LOC100306052 (Ribosomal protein L15), Glycine max

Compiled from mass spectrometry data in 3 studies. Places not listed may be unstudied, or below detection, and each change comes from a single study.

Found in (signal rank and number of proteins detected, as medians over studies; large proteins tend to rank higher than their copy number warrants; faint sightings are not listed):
  alternative protein food	no. 510 of 4300 (1 study)
  seed	no. 1600 of 3500 (1 study)
  leaf	no. 1100 of 1900 (1 study)